Title: LRRK2 proximity partners in human HEK293T cells mapped with BioID1

LRRK2 is a large multidomain kinase whose mutations cause familial Parkinson's disease. Here LRRK2 carrying the original BioID biotin ligase at its N-terminus was transiently overexpressed in human HEK293T cells and given biotin, so that proteins close to the bait became biotinylated. Biotinylated proteins were then captured on streptavidin resin and compared with captures from cells expressing the BioID1 tag alone, which marks background labelling.

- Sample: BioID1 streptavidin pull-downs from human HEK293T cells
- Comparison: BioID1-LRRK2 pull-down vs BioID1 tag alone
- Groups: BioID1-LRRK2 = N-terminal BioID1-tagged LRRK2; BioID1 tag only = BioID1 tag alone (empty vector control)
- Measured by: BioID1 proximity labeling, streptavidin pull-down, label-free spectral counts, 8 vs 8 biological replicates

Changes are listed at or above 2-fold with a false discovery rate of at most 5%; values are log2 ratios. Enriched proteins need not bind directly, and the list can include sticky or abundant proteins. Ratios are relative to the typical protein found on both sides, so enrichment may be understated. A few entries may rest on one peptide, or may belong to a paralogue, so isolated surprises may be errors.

Of 3715 proteins tested, 79 were enriched.

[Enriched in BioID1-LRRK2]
- Leucine-rich repeat serine/threonine-protein kinase 2 (LRRK2)	+9.0, 8/8 agree
- Kinesin-like protein KIF1B (KIF1B)	+4.1, 8/8 agree
- Syndetin (VPS50)	+3.9, 8/8 agree
- Sequestosome-1 (SQSTM1)	+3.7, 8/8 agree
- Tetratricopeptide repeat protein 28 (TTC28)	+3.4, 8/8 agree
- Calmodulin-regulated spectrin-associated protein 1 (CAMSAP1)	+3.3, 8/8 agree
- Liprin-alpha-1 (PPFIA1)	+3.3, 8/8 agree
- Uncharacterized protein KIAA1671 (KIAA1671)	+3.1, 8/8 agree
- Autophagy-related protein 2 homolog B (ATG2B)	+3.1, 8/8 agree
- Calmodulin-regulated spectrin-associated protein 3 (CAMSAP3)	+3.1, 8/8 agree
- Centrosome-associated protein 350 (CEP350)	+3.0, 8/8 agree
- Coiled-coil domain-containing protein 18 (CCDC18)	+3.0, 7/8 agree
- Synaptojanin-1 (SYNJ1)	+3.0, 8/8 agree
- Centriolar coiled-coil protein of 110 kDa (CCP110)	+2.9, 7/8 agree
- Centrosomal protein of 131 kDa (CEP131)	+2.9, 8/8 agree
- Centriole and centriolar satellite protein OFD1 (OFD1)	+2.9, 8/8 agree
- Kinesin-like protein KIF14 (KIF14)	+2.9, 8/8 agree
- Rho GTPase-activating protein 21 (ARHGAP21)	+2.8, 7/8 agree
- Importin-8 (IPO8)	+2.8, 8/8 agree
- Girdin (CCDC88A)	+2.8, 8/8 agree
- 1-phosphatidylinositol 3-phosphate 5-kinase (PIKFYVE)	+2.7, 8/8 agree
- Flap endonuclease GEN homolog 1 (GEN1)	+2.7, 7/8 agree
- Neuron navigator 1 (NAV1)	+2.6, 8/8 agree
- E3 ubiquitin/ISG15 ligase TRIM25 (TRIM25)	+2.6, 8/8 agree
- EH domain-binding protein 1 (EHBP1)	+2.6, 8/8 agree
- Cytosolic carboxypeptidase 1 (AGTPBP1)	+2.6, 8/8 agree
- Neuroblast differentiation-associated protein AHNAK (AHNAK)	+2.5, 8/8 agree
- F-box only protein 30 (FBXO30)	+2.5, 8/8 agree
- Transcription termination factor 2 (TTF2)	+2.5, 8/8 agree
- Thioredoxin-like protein 1 (TXNL1)	+2.5, 8/8 agree
- DENN domain-containing protein 4C (DENND4C)	+2.5, 8/8 agree
- Segment polarity protein dishevelled homolog DVL-1 (DVL1)	+2.4, 8/8 agree
- Hamartin (TSC1)	+2.4, 8/8 agree
- WD repeat and coiled-coil-containing protein (WDCP)	+2.3, 8/8 agree
- Ubiquitin carboxyl-terminal hydrolase 15 (USP15)	+2.3, 8/8 agree
- Next to BRCA1 gene 1 protein (NBR1)	+2.3, 7/8 agree
- AP-3 complex subunit sigma-1 (AP3S1)	+2.3, 8/8 agree
- Protein Hook homolog 1 (HOOK1)	+2.3, 8/8 agree
- Protein FAM193A (FAM193A)	+2.3, 8/8 agree
- AP-3 complex subunit delta-1 (AP3D1)	+2.2, 8/8 agree
- 5'-3' exoribonuclease 1 (XRN1)	+2.2, 8/8 agree
- Phenylalanine--tRNA ligase alpha subunit (FARSA)	+2.2, 7/8 agree
- SH3 domain-containing protein 19 (SH3D19)	+2.1, 8/8 agree
- Calmodulin-regulated spectrin-associated protein 2 (CAMSAP2)	+2.1, 7/8 agree
- Leucine zipper protein 1 (LUZP1)	+2.1, 8/8 agree
- ELKS/Rab6-interacting/CAST family member 1 (ERC1)	+2.0, 8/8 agree
- Protein diaphanous homolog 3 (DIAPH3)	+1.9, 8/8 agree
- Protein arginine N-methyltransferase 3 (PRMT3)	+1.9, 8/8 agree
- Breakpoint cluster region protein (BCR)	+1.9, 8/8 agree
- Segment polarity protein dishevelled homolog DVL-3 (DVL3)	+1.9, 8/8 agree
- Apoptosis-stimulating of p53 protein 2 (TP53BP2)	+1.8, 8/8 agree
- Dual specificity protein kinase TTK (TTK)	+1.8, 8/8 agree
- Trinucleotide repeat-containing gene 6B protein (TNRC6B)	+1.8, 7/8 agree
- Activating signal cointegrator 1 complex subunit 3 (ASCC3)	+1.7, 8/8 agree
- TBC1 domain family member 2B (TBC1D2B)	+1.7, 8/8 agree
- MAP7 domain-containing protein 3 (MAP7D3)	+1.7, 8/8 agree
- Ras-associated and pleckstrin homology domains-containing protein 1 (RAPH1)	+1.5, 8/8 agree
- ATP-dependent RNA helicase DHX29 (DHX29)	+1.5, 8/8 agree
- Exocyst complex component 4 (EXOC4)	+1.5, 8/8 agree
- Dedicator of cytokinesis protein 7 (DOCK7)	+1.5, 8/8 agree
- Centrosomal protein of 97 kDa (CEP97)	+1.5, 8/8 agree
- Ubiquitin carboxyl-terminal hydrolase 47 (USP47)	+1.5, 8/8 agree
- Deubiquitinating protein VCPIP1 (VCPIP1)	+1.5, 8/8 agree
- Pericentriolar material 1 protein (PCM1)	+1.4, 8/8 agree
- Afadin (AFDN)	+1.4, 8/8 agree
- Elongator complex protein 4 (ELP4)	+1.4, 7/8 agree
- Kelch-like ECH-associated protein 1 (KEAP1)	+1.4, 8/8 agree
- Phosphorylase b kinase regulatory subunit alpha, skeletal muscle isoform (PHKA1)	+1.3, 8/8 agree
- Tyrosine-protein phosphatase non-receptor type 12 (PTPN12)	+1.3, 8/8 agree
- NEDD4-binding protein 1 (N4BP1)	+1.2, 7/8 agree
- DNA excision repair protein ERCC-6-like (ERCC6L)	+1.2, 8/8 agree
- GRB10-interacting GYF protein 2 (GIGYF2)	+1.2, 8/8 agree
- HAUS augmin-like complex subunit 6 (HAUS6)	+1.2, 8/8 agree
- Rho GTPase-activating protein 35 (ARHGAP35)	+1.2, 8/8 agree
- Centrosomal protein of 170 kDa (CEP170)	+1.1, 8/8 agree
- Cyclin-G-associated kinase (GAK)	+1.1, 8/8 agree
- Double-strand break repair protein MRE11 (MRE11)	+1.0, 8/8 agree

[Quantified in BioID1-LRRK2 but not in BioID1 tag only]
- Centrosome-associated protein ALMS1 (ALMS1)	7/8 replicates
- Coiled-coil domain-containing protein 138 (CCDC138)	7/8 replicates

Several of the enriched proteins belong to the centrosome and centriolar satellites, including CEP350, CCP110, CEP131, OFD1 and CCDC18, with ALMS1 detected only with the bait. Microtubule minus-end binders CAMSAP1 and CAMSAP3 and the autophagy-related proteins SQSTM1 and ATG2B are also enriched. The bait was overexpressed in a non-neuronal cell line, so proximity reflects this setting, not necessarily endogenous LRRK2 in neurons.